Dok2 (Docking protein 2), Mus musculus

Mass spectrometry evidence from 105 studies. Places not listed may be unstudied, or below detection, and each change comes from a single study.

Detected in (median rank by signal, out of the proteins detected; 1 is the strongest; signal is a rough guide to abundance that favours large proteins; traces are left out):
peritoneal macrophages; rank 1200 of 6800 (1 study)
natural killer cells; rank 1000 of 4600 (2 studies, 970 to 1100)
J774A.1 cells; rank 1200 of 5900 (1 study)
lung neutrophils; rank 1200 of 3800 (1 study)
bone marrow-derived macrophages; rank 1600 of 6200 (8 studies, middle half 1400 to 1800)
bone marrow-derived dendritic cells (Mus musculus with Murine coronavirus); rank 1000 of 2600 (1 study)
RAW264.7 cells; rank 1400 of 4900 (5 studies, 1000 to 3000)
cytotoxic T cells; rank 1700 of 6600 (5 studies, 1300 to 2400)
Hoxb8-derived macrophages; rank 1500 of 5100 (2 studies, 940 to 2000)
Th2 cells; rank 1800 of 7200 (2 studies, 1200 to 2400)
blood basophils; rank 1300 of 3700 (1 study)
CD4+ T cells; rank 2100 of 7100 (7 studies, 1300 to 3000)
BMA3.1A7 cells; rank 1900 of 5500 (1 study)
peritoneal exudate cells; rank 1800 of 4700 (1 study)
activated CD4+ T cells; rank 1800 of 4600 (2 studies, 1500 to 2000)
immortalized bone marrow-derived macrophages; rank 1800 of 4800 (4 studies, 880 to 4100)
γδT17 cells; rank 2100 of 6100 (1 study)
CD8+ T cells; rank 2200 of 6600 (11 studies, middle half 1800 to 3200)
naive CD4+ T cells; rank 1800 of 4200 (2 studies, 1700 to 2000)
visceral adipose tissue; rank 2300 of 6400 (2 studies, 2200 to 2300)
bone marrow-derived dendritic cells; rank 1500 of 2900 (2 studies, 1500 to 1600)
preosteoclasts; rank 2200 of 5600 (1 study)
Ba/F3 cells; rank 2200 of 5300 (2 studies, 2100 to 2300)
lymph node T cells; rank 2600 of 7000 (1 study)
gonadal white adipocytes; rank 2800 of 7600 (1 study)
T-cell blasts; rank 2100 of 4100 (1 study)
immortalized macrophages; rank 1900 of 3400 (2 studies, 1300 to 2600)
T cells; rank 2700 of 6800 (2 studies, 2000 to 3500)
induced regulatory T cells; rank 2000 of 3800 (1 study)
subcutaneous adipose tissue; rank 2700 of 6200 (2 studies, 2000 to 3400)
bone marrow neutrophils; rank 2100 of 3800 (2 studies, 1300 to 2900)
peritoneal mast cells; rank 2600 of 4700 (1 study)
thymus; rank 3400 of 7900 (2 studies, 2600 to 4300)
blood myeloid cells; rank 3000 of 6000 (1 study)
N9 microglia; rank 3200 of 6300 (1 study)
hematopoietic progenitor cells; rank 3400 of 6600 (1 study)
IMG microglial cells; rank 3700 of 7700 (2 studies, 3300 to 4100)
spleen; rank 3700 of 7500 (7 studies, 2400 to 4800)
alveolar macrophages; rank 2800 of 4000 (1 study)
bone marrow; rank 3800 of 7600 (2 studies, 3000 to 4600)
subcutaneous white adipose tissue; rank 3500 of 6100 (3 studies, 3400 to 3900)
splenic red pulp macrophages; rank 3800 of 6400 (1 study)
spinal cord macrophages; rank 4500 of 8400 (1 study)
BV-2 cells; rank 4200 of 7100 (2 studies, 3900 to 4500)
epididymal white adipose tissue; rank 4100 of 6700 (2 studies, 3900 to 4300)
Th17 cells; rank 4100 of 6000 (1 study)
brown adipose tissue; rank 4700 of 7900 (1 study)
sciatic nerve; rank 4700 of 7100 (2 studies, 4400 to 4900)
lung; rank 5000 of 7900 (3 studies, 4300 to 5500)
blood progenitor cells; rank 5100 of 8300 (1 study)

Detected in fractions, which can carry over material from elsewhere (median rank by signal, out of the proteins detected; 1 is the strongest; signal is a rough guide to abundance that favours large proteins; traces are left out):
bone marrow, cytoplasm; rank 1500 of 7300 (1 study)

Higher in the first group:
H. pylori gavage (4 weeks) vs water gavage [serum of mice]: 12x (n=6)
Compound 27 Elovl1 inhibitor (5 days) vs vehicle [cytoplasmic fraction of bone marrow cells from INR leukemic mice co-cultured with bone marrow endothelial cells]: 1.6x (n=3)
8 weeks high-fat diet vs 8 weeks regular chow [epididymal visceral white adipose tissue of mice]: quantified only in HFD 8 wk (n=5)
day 4 neutrophils vs day 0 progenitors, control cells [neutrophils differentiated from mouse Hoxb8 cells for 4 days vs mouse Hoxb8 cell-derived progenitors, before differentiation]: 2.8x (n=3)
CDAHFD vs regular chow [liver of mice]: 1.7x (n=6)
CCl4 vs olive oil control [liver of male C57BL/6 mice]: 1.8x (n=3)
HCC recurrence vs no recurrence [distant normal liver tissue of mice with hepatocellular carcinoma]: 3.2x (n=7)
IL-4 vs untreated [cultured primary mouse mast cells]: 8.5x (n=4)
IgE and IL-4 vs untreated [cultured primary mouse mast cells]: 8.5x (n=4)
IL-4 and IL-33 vs untreated [cultured primary mouse mast cells]: 9x (n=4)
IgE, IL-4 and IL-33 vs untreated [cultured primary mouse mast cells]: 8.9x (n=4)
cerulein-induced acute pancreatitis vs sham [pancreas of mice]: 1.6x (n=6)
Pkp2 conditional knockout vs control [right ventricle of mice]: 1.5x (n=5)
4 weeks vs 1 week of age [spleen of C57BL/6J mice]: 1.6x (n=10)
high-fat diet vs control diet [visceral white adipose tissue of adult male C57BL/6 mice]: 9.4x (n=6)
high-fat diet in low responders vs control diet [visceral white adipose tissue of adult male C57BL/6 mice]: 9.5x (n=6)

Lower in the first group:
CD3/CD28 activation for 24 h vs non-stimulated, empty vector [primary CD4+ T cells from mice transduced with an empty vector]: 1.6x (n=4)
CD3/CD28 activation for 48 h vs non-stimulated, empty vector [primary CD4+ T cells from mice transduced with an empty vector]: 1.6x (n=4)
CD3/CD28 stimulation for 48 h vs not stimulated, Foxk1 knockout [CD8+ T cells from wild-type mice]: 2.6x (n=4)
LPS (24 h) vs untreated, in MARCKS knockout cells [immortalized mouse macrophages with CRISPR MARCKS knockout]: 2x (n=3)
Slc6a6 (TauT) knockout vs wild type [Lin-negative leukemia stem cells sorted from spleens of leukemic mice]: 1.9x (n=5)
NPLC0393 vs no NPLC0393, both with CCl4 [liver of male C57BL/6 mice]: 1.6x (n=3)
4 weeks vs 1 week of age [liver of C57BL/6J mice]: 2.2x (n=10)
LPS (100 ng/ml, 24 h) vs untrained [macrophages differentiated in culture from mouse Hoxb8 progenitors with M-CSF]: 1.5x (n=4)
spared nerve injury vs sham surgery, 7 days after [sciatic nerve of 12-week-old male mice]: 2x (n=6)
hypoxia vs normoxia, wild type [murine T cells]: 1.5x (n=4)

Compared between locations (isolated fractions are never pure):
sorted mast cells vs total peritoneal exudate cells [Mus musculus]: 1.9x lower (n=6)
TIS vs parental cell lysate [Mus musculus T-cell blasts]: 3.1x higher (n=3)
exosomes vs parental cell lysate [Mus musculus T-cell blasts]: 4.2x lower (n=3)

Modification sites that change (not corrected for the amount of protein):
S124 phosphorylation (O70469): Ybx1 shRNA knockdown vs non-targeting shRNA [mouse Ba/F3 pro-B cells expressing JAK2 V617F]: 2.5x lower (n=4)